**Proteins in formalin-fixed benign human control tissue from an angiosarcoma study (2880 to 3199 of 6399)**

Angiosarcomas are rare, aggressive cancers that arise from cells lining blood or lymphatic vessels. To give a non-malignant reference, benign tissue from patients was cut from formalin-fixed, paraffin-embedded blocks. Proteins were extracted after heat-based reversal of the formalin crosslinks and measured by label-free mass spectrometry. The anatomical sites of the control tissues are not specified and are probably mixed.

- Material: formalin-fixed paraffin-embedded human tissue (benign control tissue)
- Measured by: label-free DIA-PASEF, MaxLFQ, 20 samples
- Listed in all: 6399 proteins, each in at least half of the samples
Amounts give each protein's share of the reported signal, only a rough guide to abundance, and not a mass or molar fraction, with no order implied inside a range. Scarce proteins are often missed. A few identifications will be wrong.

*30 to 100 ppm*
AP2-associated protein kinase 1 (AAK1) [Q2M2I8]; Mth938 domain-containing protein (AAMDC) [Q9H7C9]; L-aminoadipate-semialdehyde dehydrogenase-phosphopantetheinyl transferase (AASDHPPT) [Q9NRN7]; Iron-sulfur clusters transporter ABCB7, mitochondrial (ABCB7) [O75027]; Lysophosphatidylserine lipase ABHD12 (ABHD12) [Q8N2K0]; Active breakpoint cluster region-related protein (ABR) [Q12979]; Adenosine deaminase 2 (ADA2) [Q9NZK5]; Arf-GAP domain and FG repeat-containing protein 1 (AGFG1) [P52594]; Protein argonaute-3 (AGO3) [Q9H9G7]; Alkyldihydroxyacetonephosphate synthase, peroxisomal (AGPS) [O00116]; A-kinase anchor protein 13 (AKAP13) [Q12802]; RAC-alpha serine/threonine-protein kinase (AKT1) [P31749]; CD166 antigen (ALCAM) [Q13740]; Aldehyde dehydrogenase family 3 member B1 (ALDH3B1) [P43353]; Polyunsaturated fatty acid 5-lipoxygenase (ALOX5) [P09917]; Apolipoprotein L3 (APOL3) [O95236]; MICOS complex subunit MIC26 (APOO) [Q9BUR5].
Brefeldin A-inhibited guanine nucleotide-exchange protein 1 (ARFGEF1) [Q9Y6D6]; Arginase-1 (ARG1) [P05089]; Armadillo repeat-containing protein 1 (ARMC1) [Q9NVT9]; Armadillo repeat-containing protein 10 (ARMC10) [Q8N2F6]; Armadillo repeat-containing X-linked protein 1 (ARMCX1) [Q9P291]; Damage-control phosphatase ARMT1 (ARMT1) [Q9H993]; Beta-arrestin-2 (ARRB2) [P32121]; Activating signal cointegrator 1 complex subunit 3 (ASCC3) [Q8N3C0]; Atlastin-2 (ATL2) [Q8NHH9]; Plasma membrane calcium-transporting ATPase 1 (ATP2B1) [P20020]; Methylglutaconyl-CoA hydratase, mitochondrial (AUH) [Q13825]; BPTF-associated chromatin complex component 1 (BACC1) [Q8IXM2]; Branched-chain-amino-acid aminotransferase, mitochondrial (BCAT2) [O15382]; Bridging integrator 2 (BIN2) [Q9UBW5]; 3'(2'),5'-bisphosphate nucleotidase 1 (BPNT1) [O95861]; Golgi-resident adenosine 3',5'-bisphosphate 3'-phosphatase (BPNT2) [Q9NX62]; BRO1 domain-containing protein BROX (BROX) [Q5VW32].
Biotinidase (BTD) [P43251]; Leydig cell tumor 10 kDa protein homolog (C19orf53) [Q9UNZ5]; Complement C1q tumor necrosis factor-related protein 5 (C1QTNF5) [Q9BXJ0]; Calcium/calmodulin-dependent protein kinase type 1 (CAMK1) [Q14012]; Calcium/calmodulin-dependent protein kinase type II subunit gamma (CAMK2G) [Q13555]; Coiled-coil and C2 domain-containing protein 1A (CC2D1A) [Q6P1N0]; CD177 antigen (CD177) [Q8N6Q3]; CD2 antigen cytoplasmic tail-binding protein 2 (CD2BP2) [O95400]; Membrane cofactor protein (CD46) [P15529]; Serine/threonine-protein kinase MRCK beta (CDC42BPB) [Q9Y5S2]; Cdc42 effector protein 1 (CDC42EP1) [Q00587]; Cyclin-dependent kinase 9 (CDK9) [P50750]; Chitinase-3-like protein 1 (CHI3L1) [P36222]; Cysteine and histidine-rich domain-containing protein 1 (CHORDC1) [Q9UHD1]; Anamorsin (CIAPIN1) [Q6FI81]; H(+)/Cl(-) exchange transporter 7 (CLCN7) [P51798]; Carboxypeptidase M (CPM) [P14384].
Carboxypeptidase N catalytic chain (CPN1) [P15169]; Cleavage and polyadenylation specificity factor subunit 1 (CPSF1) [Q10570]; Cleavage and polyadenylation specificity factor subunit 2 (CPSF2) [Q9P2I0]; Cartilage acidic protein 1 (CRTAC1) [Q9NQ79]; Cleavage stimulation factor subunit 2 (CSTF2) [P33240]; C-terminal-binding protein 2 (CTBP2) [P56545]; Transcriptional repressor CTCF (CTCF) [P49711]; CTP synthase 1 (CTPS1) [P17812]; Cullin-4B (CUL4B) [Q13620]; Cytochrome P450 20A1 (CYP20A1) [Q6UW02]; Death-associated protein 1 (DAP) [P51397]; Aspartate--tRNA ligase, mitochondrial (DARS2) [Q6PI48]; Dephospho-CoA kinase domain-containing protein (DCAKD) [Q8WVC6]; DDRGK domain-containing protein 1 (DDRGK1) [Q96HY6]; Diacylglycerol kinase alpha (DGKA) [P23743]; 7-dehydrocholesterol reductase (DHCR7) [Q9UBM7]; 2-oxoadipate dehydrogenase complex component E1 (DHTKD1) [Q96HY7].
DnaJ homolog subfamily C member 11 (DNAJC11) [Q9NVH1]; DnaJ homolog subfamily C member 9 (DNAJC9) [Q8WXX5]; Dipeptidyl peptidase 9 (DPP9) [Q86TI2]; Dihydropyrimidinase-related protein 4 (DPYSL4) [O14531]; D-aminoacyl-tRNA deacylase 1 (DTD1) [Q8TEA8]; E3 ubiquitin-protein ligase DTX3L (DTX3L) [Q8TDB6]; Dual specificity protein phosphatase 23 (DUSP23) [Q9BVJ7]; Deoxyuridine 5'-triphosphate nucleotidohydrolase, mitochondrial (DUT) [P33316]; Selenocysteine-specific elongation factor (EEFSEC) [P57772]; Epidermal growth factor receptor (EGFR) [P00533]; EH domain-containing protein 3 (EHD3) [Q9NZN3]; EGF domain-specific O-linked N-acetylglucosamine transferase (EOGT) [Q5NDL2]; Band 4.1-like protein 1 (EPB41L1) [Q9H4G0]; Epidermal growth factor receptor kinase substrate 8 (EPS8) [Q12929]; Endoplasmic reticulum-Golgi intermediate compartment protein 2 (ERGIC2) [Q96RQ1]; Exocyst complex component 6B (EXOC6B) [Q9Y2D4]; Coagulation factor V (F5) [P12259].
Oxaloacetate tautomerase FAHD2A, mitochondrial (FAHD2A) [Q96GK7]; Protein FAM3C (FAM3C) [Q92520]; Low affinity immunoglobulin gamma Fc region receptor II-c (FCGR2C) [P31995]; Low affinity immunoglobulin gamma Fc region receptor III-A (FCGR3A) [P08637]; Fibroblast growth factor 2 (FGF2) [P09038]; FHF complex subunit HOOK interacting protein 2A (FHIP2A) [Q5W0V3]; Filamin A-interacting protein 1-like (FILIP1L) [Q4L180]; Fructosamine-3-kinase (FN3K) [Q9H479]; Fibronectin type-III domain-containing protein 3A (FNDC3A) [Q9Y2H6]; Follistatin-related protein 1 (FSTL1) [Q12841]; Alpha-ketoglutarate-dependent dioxygenase FTO (FTO) [Q9C0B1]; pre-rRNA 2'-O-ribose RNA methyltransferase FTSJ3 (FTSJ3) [Q8IY81]; Cyclin-G-associated kinase (GAK) [O14976]; UDP-glucose 4-epimerase (GALE) [Q14376]; Ganglioside GM2 activator (GM2A) [P17900]; Golgi phosphoprotein 3 (GOLPH3) [Q9H4A6]; Maleylacetoacetate isomerase (GSTZ1) [O43708].
Hyaluronan and proteoglycan link protein 3 (HAPLN3) [Q96S86]; Haloacid dehalogenase-like hydrolase domain-containing protein 3 (HDHD3) [Q9BSH5]; Heme-binding protein 2 (HEBP2) [Q9Y5Z4]; Probable E3 ubiquitin-protein ligase HERC4 (HERC4) [Q5GLZ8]; High mobility group protein B3 (HMGB3) [O15347]; Histone PARylation factor 1 (HPF1) [Q9NWY4]; Putative heat shock protein HSP 90-beta 4 (HSP90AB4P) [Q58FF6]; Isoamyl acetate-hydrolyzing esterase 1 homolog (IAH1) [Q2TAA2]; Alpha-L-iduronidase (IDUA) [P35475]; Antiviral innate immune response effector IFIT1 (IFIT1) [P09914]; Interferon-induced protein with tetratricopeptide repeats 3 (IFIT3) [O14879]; Insulin-like growth factor 2 mRNA-binding protein 2 (IGF2BP2) [Q9Y6M1]; Probable non-functional immunoglobulin heavy variable 3-38 (IGHV3-38) [A0A0C4DH36]; Protein Red (IK) [Q13123]; Phosphatidylinositol 3,4,5-trisphosphate 5-phosphatase 2 (INPPL1) [O15357]; Importin-4 (IPO4) [Q8TEX9]; Protein IWS1 homolog (IWS1) [Q96ST2].
Jupiter microtubule associated homolog 2 (JPT2) [Q9H910]; Kelch repeat and BTB domain-containing protein 11 (KBTBD11) [O94819]; Kinesin-like protein KIF1B (KIF1B) [O60333]; Kinesin-like protein KIF2A (KIF2A) [O00139]; La-related protein 7 (LARP7) [Q4G0J3]; Lipid droplet-associated hydrolase (LDAH) [Q9H6V9]; VIP36-like protein (LMAN2L) [Q9H0V9]; Lysyl oxidase homolog 1 (LOXL1) [Q08397]; Lysophosphatidylcholine acyltransferase 1 (LPCAT1) [Q8NF37]; Leucine-rich repeat-containing protein 15 (LRRC15) [Q8TF66]; Lysophospholipase-like protein 1 (LYPLAL1) [Q5VWZ2]; Dual specificity mitogen-activated protein kinase kinase 4 (MAP2K4) [P45985]; MAP kinase-activated protein kinase 2 (MAPKAPK2) [P49137]; Mitochondrial antiviral-signaling protein (MAVS) [Q7Z434]; Methylcrotonoyl-CoA carboxylase subunit alpha, mitochondrial (MCCC1) [Q96RQ3]; Methylcrotonoyl-CoA carboxylase beta chain, mitochondrial (MCCC2) [Q9HCC0]; DNA replication licensing factor MCM3 (MCM3) [P25205].
Multiple epidermal growth factor-like domains protein 6 (MEGF6) [O75095]; Protein MEMO1 (MEMO1) [Q9Y316]; Methionine aminopeptidase 1 (METAP1) [P53582]; Major facilitator superfamily domain-containing protein 10 (MFSD10) [Q14728]; Corrinoid adenosyltransferase MMAB (MMAB) [Q96EY8]; Neutrophil collagenase (MMP8) [P22894]; Multimerin-2 (MMRN2) [Q9H8L6]; MOB kinase activator 2 (MOB2) [Q70IA6]; Vacuolar fusion protein MON1 homolog A (MON1A) [Q86VX9]; Protein MON2 homolog (MON2) [Q7Z3U7]; Myelin protein zero-like protein 1 (MPZL1) [O95297]; Large ribosomal subunit protein uL15m (MRPL15) [Q9P015]; Large ribosomal subunit protein mL37 (MRPL37) [Q9BZE1]; Large ribosomal subunit protein uL29m (MRPL47) [Q9HD33]; Small ribosomal subunit protein uS15m (MRPS15) [P82914]; Small ribosomal subunit protein bS16m (MRPS16) [Q9Y3D3]; Large ribosomal subunit protein mL66 (MRPS18A) [Q9NVS2].
Small ribosomal subunit protein mS27 (MRPS27) [Q92552]; Small ribosomal subunit protein bS1m (MRPS28) [Q9Y2Q9]; DNA mismatch repair protein Msh2 (MSH2) [P43246]; DNA mismatch repair protein Msh3 (MSH3) [P20585]; Methionine-R-sulfoxide reductase B3 (MSRB3) [Q8IXL7]; NADH-ubiquinone oxidoreductase chain 4 (MT-ND4) [P03905]; Metaxin-1 (MTX1) [Q13505]; Myeloid differentiation primary response protein MyD88 (MYD88) [Q99836]; Unconventional myosin-VI (MYO6) [Q9UM54]; Unconventional myosin-IXb (MYO9B) [Q13459]; NBAS subunit of NRZ tethering complex (NBAS) [A2RRP1]; SH2/SH3 adapter protein NCK1 (NCK1) [P16333]; Nck-associated protein 1-like (NCKAP1L) [P55160]; NADH dehydrogenase [ubiquinone] 1 alpha subcomplex subunit 11 (NDUFA11) [Q86Y39]; NADH dehydrogenase [ubiquinone] 1 alpha subcomplex subunit 2 (NDUFA2) [O43678]; NADH dehydrogenase [ubiquinone] 1 alpha subcomplex subunit 7 (NDUFA7) [O95182]; NADH dehydrogenase [ubiquinone] 1 beta subcomplex subunit 9 (NDUFB9) [Q9Y6M9].
Ribosome quality control complex subunit NEMF (NEMF) [O60524]; Nuclear factor 1 C-type (NFIC) [P08651]; H/ACA ribonucleoprotein complex subunit 2 (NHP2) [Q9NX24]; NLR family member X1 (NLRX1) [Q86UT6]; Nicotinamide/nicotinic acid mononucleotide adenylyltransferase 1 (NMNAT1) [Q9HAN9]; Nucleolar protein 11 (NOL11) [Q9H8H0]; Probable aminopeptidase NPEPL1 (NPEPL1) [Q8NDH3]; U8 snoRNA-decapping enzyme (NUDT16) [Q96DE0]; Diphosphoinositol polyphosphate phosphohydrolase 1 (NUDT3) [O95989]; Numb-like protein (NUMBL) [Q9Y6R0]; Nuclear pore complex protein Nup153 (NUP153) [P49790]; Nuclear pore complex protein Nup88 (NUP88) [Q99567]; 2'-5'-oligoadenylate synthase 2 (OAS2) [P29728]; Opioid growth factor receptor (OGFR) [Q9NZT2]; Protein OS-9 (OS9) [Q13438]; Oxysterol-binding protein-related protein 8 (OSBPL8) [Q9BZF1]; Proteasomal ATPase-associated factor 1 (PAAF1) [Q9BRP4].
Protein mono-ADP-ribosyltransferase PARP9 (PARP9) [Q8IXQ6]; Beta-parvin (PARVB) [Q9HBI1]; Protein PAXX (PAXX) [Q9BUH6]; PCI domain-containing protein 2 (PCID2) [Q5JVF3]; Pericentrin (PCNT) [O95613]; Phosphatidylcholine transfer protein (PCTP) [Q9UKL6]; Ethanolamine-phosphate cytidylyltransferase (PCYT2) [Q99447]; Protein RRP5 homolog (PDCD11) [Q14690]; Pescadillo homolog (PES1) [O00541]; Prefoldin subunit 6 (PFDN6) [O15212]; 6-phosphofructo-2-kinase/fructose-2,6-bisphosphatase 2 (PFKFB2) [O60825]; GPI-anchor transamidase component PIGT (PIGT) [Q969N2]; Phosphatidylinositol 3-kinase catalytic subunit type 3 (PIK3C3) [Q8NEB9]; Pyruvate kinase PKLR (PKLR) [P30613]; 1-phosphatidylinositol 4,5-bisphosphate phosphodiesterase gamma-2 (PLCG2) [P16885]; Pleckstrin (PLEK) [P08567]; Pleiotropic regulator 1 (PLRG1) [O43660].
Phospholipid scramblase 3 (PLSCR3) [Q9NRY6]; GDP-fucose protein O-fucosyltransferase 1 (POFUT1) [Q9H488]; Protein O-glucosyltransferase 1 (POGLUT1) [Q8NBL1]; DNA polymerase delta catalytic subunit (POLD1) [P28340]; Polymerase delta-interacting protein 3 (POLDIP3) [Q9BY77]; DNA-directed RNA polymerase II subunit RPB1 (POLR2A) [P24928]; DNA-directed RNA polymerase II subunit RPB3 (POLR2C) [P19387]; Peptidyl-prolyl cis-trans isomerase C (PPIC) [P45877]; Peptidyl-prolyl cis-trans isomerase D (PPID) [Q08752]; Peptidyl-prolyl cis-trans isomerase-like 1 (PPIL1) [Q9Y3C6]; Protoporphyrinogen oxidase (PPOX) [P50336]; Protein phosphatase 1 regulatory subunit 14A (PPP1R14A) [Q96A00]; Neurabin-2 (PPP1R9B) [Q96SB3]; Serine/threonine-protein phosphatase 2A 56 kDa regulatory subunit alpha isoform (PPP2R5A) [Q15172]; Serine/threonine-protein phosphatase 6 catalytic subunit (PPP6C) [O00743]; Serine/threonine-protein phosphatase 6 regulatory subunit 1 (PPP6R1) [Q9UPN7]; cAMP-dependent protein kinase type II-beta regulatory subunit (PRKAR2B) [P31323].
Vitamin K-dependent protein C (PROC) [P04070]; U4/U6 small nuclear ribonucleoprotein Prp4 (PRPF4) [O43172]; Proteasome assembly chaperone 1 (PSMG1) [O95456]; Proteasome assembly chaperone 2 (PSMG2) [Q969U7]; Polypyrimidine tract-binding protein 3 (PTBP3) [O95758]; Small ribosomal subunit protein mS39 (PTCD3) [Q96EY7]; Glutaminyl-peptide cyclotransferase-like protein (QPCTL) [Q9NXS2]; Ras-related protein Rab-22A (RAB22A) [Q9UL26]; Ras-related protein Rab-9A (RAB9A) [P51151]; Double-strand-break repair protein rad21 homolog (RAD21) [O60216]; mRNA export factor RAE1 (RAE1) [P78406]; Ras-related protein Rap-1b (RAP1B) [P61224]; Retinoic acid receptor responder protein 2 (RARRES2) [Q99969]; RNA binding protein fox-1 homolog 2 (RBFOX2) [O43251]; Pre-mRNA-splicing factor RBM22 (RBM22) [Q9NW64]; RNA binding motif protein, X-linked-like-1 (RBMXL1) [Q96E39]; Replication factor C subunit 5 (RFC5) [P40937].
Regulator of microtubule dynamics protein 1 (RMDN1) [Q96DB5]; Ribonuclease pancreatic (RNASE1) [P07998]; E3 ubiquitin-protein ligase RNF123 (RNF123) [Q5XPI4]; mRNA cap guanine-N(7) methyltransferase (RNMT) [O43148]; RRP12-like protein (RRP12) [Q5JTH9]; U4/U6.U5 tri-snRNP-associated protein 1 (SART1) [O43290]; Secretory carrier-associated membrane protein 1 (SCAMP1) [O15126]; Protein SCO1 homolog, mitochondrial (SCO1) [O75880]; Protein transport protein Sec16A (SEC16A) [O15027]; Protein sel-1 homolog 1 (SEL1L) [Q9UBV2]; Septin-4 (SEPTIN4) [O43236]; Septin-6 (SEPTIN6) [Q14141]; Protein Z-dependent protease inhibitor (SERPINA10) [Q9UK55]; Serpin B5 (SERPINB5) [P36952]; Histone-lysine N-methyltransferase SETMAR (SETMAR) [Q53H47]; Beta-sarcoglycan (SGCB) [Q16585]; SH3 domain-binding protein 1 (SH3BP1) [Q9Y3L3].
Sedoheptulokinase (SHPK) [Q9UHJ6]; Sialoadhesin (SIGLEC1) [Q9BZZ2]; Solute carrier family 12 member 2 (SLC12A2) [P55011]; Long-chain fatty acid transport protein 4 (SLC27A4) [Q6P1M0]; Proton-coupled zinc antiporter SLC30A1 (SLC30A1) [Q9Y6M5]; Mothers against decapentaplegic homolog 1 (SMAD1) [Q15797]; Mothers against decapentaplegic homolog 2 (SMAD2) [Q15796]; SWI/SNF-related matrix-associated actin-dependent regulator of chromatin subfamily B member 1 (SMARCB1) [Q12824]; Sphingomyelin phosphodiesterase 4 (SMPD4) [Q9NXE4]; Synaptosomal-associated protein 29 (SNAP29) [O95721]; Sortilin (SORT1) [Q99523]; Serine palmitoyltransferase 1 (SPTLC1) [O15269]; Signal recognition particle subunit SRP54 (SRP54) [P61011]; Serine/arginine repetitive matrix protein 1 (SRRM1) [Q8IYB3]; Double-stranded RNA-binding protein Staufen homolog 1 (STAU1) [O95793]; Serine/threonine-protein kinase 38 (STK38) [Q15208]; Serine/threonine-protein kinase 38-like (STK38L) [Q9Y2H1].
Striatin-interacting protein 1 (STRIP1) [Q5VSL9]; Tyrosine-protein kinase SYK (SYK) [P43405]; Symplekin (SYMPK) [Q92797]; Nesprin-2 (SYNE2) [Q8WXH0]; E3 ubiquitin-protein ligase synoviolin (SYVN1) [Q86TM6]; TBC1 domain family member 15 (TBC1D15) [Q8TC07]; Tubulin-specific chaperone D (TBCD) [Q9BTW9]; Tubulin-specific chaperone cofactor E-like protein (TBCEL) [Q5QJ74]; Testis-expressed protein 264 (TEX264) [Q9Y6I9]; Thimet oligopeptidase (THOP1) [P52888]; Cytotoxic granule associated RNA binding protein TIA1 (TIA1) [P31483]; Tight junction protein 2 (TJP2) [Q9UDY2]; Mechanosensitive cation channel TMEM63A (TMEM63A) [O94886]; TOM1-like protein 2 (TOM1L2) [Q6ZVM7]; Torsin-1A (TOR1A) [O14656]; Torsin-4A (TOR4A) [Q9NXH8]; TP53-binding protein 1 (TP53BP1) [Q12888].
Trafficking protein particle complex subunit 1 (TRAPPC1) [Q9Y5R8]; Thyroid receptor-interacting protein 6 (TRIP6) [Q15654]; Telomerase RNA component interacting RNase (TRIR) [Q9BQ61]; tRNA (guanine(37)-N(1))-methyltransferase (TRMT5) [Q32P41]; tRNA (adenine(58)-N(1))-methyltransferase non-catalytic subunit TRM6 (TRMT6) [Q9UJA5]; Alpha-taxilin (TXLNA) [P40222]; Thioredoxin domain-containing protein 15 (TXNDC15) [Q96J42]; Uveal autoantigen with coiled-coil domains and ankyrin repeats (UACA) [Q9BZF9]; UDP-N-acetylhexosamine pyrophosphorylase (UAP1) [Q16222]; Ubiquitin-conjugating enzyme E2 K (UBE2K) [P61086]; (E3-independent) E2 ubiquitin-conjugating enzyme (UBE2O) [Q9C0C9]; Uridine 5'-monophosphate synthase (UMPS) [P11172]; Proto-oncogene vav (VAV1) [P15498]; Prefoldin subunit 3 (VBP1) [P61758]; Spermatogenesis-defective protein 39 homolog (VIPAS39) [Q9H9C1]; Vacuolar protein-sorting-associated protein 25 (VPS25) [Q9BRG1]; Vacuolar protein sorting-associated protein 33A (VPS33A) [Q96AX1].
Vacuolar protein sorting-associated protein 33B (VPS33B) [Q9H267]; VPS35 endosomal protein-sorting factor-like (VPS35L) [Q7Z3J2]; V-set and immunoglobulin domain-containing protein 4 (VSIG4) [Q9Y279]; Vesicle transport through interaction with t-SNAREs homolog 1B (VTI1B) [Q9UEU0]; Actin nucleation-promoting factor WAS (WAS) [P42768]; WW domain-binding protein 11 (WBP11) [Q9Y2W2]; WD repeat-containing protein 44 (WDR44) [Q5JSH3]; Pre-mRNA-splicing factor SYF1 (XAB2) [Q9HCS7]; DNA repair protein complementing XP-C cells (XPC) [Q01831]; Xaa-Pro aminopeptidase 2 (XPNPEP2) [O43895]; YLP motif-containing protein 1 (YLPM1) [P49750]; Zinc finger CCCH domain-containing protein 15 (ZC3H15) [Q8WU90]; Zinc finger protein-like 1 (ZFPL1) [O95159]; Zinc finger protein 22 (ZNF22) [P17026].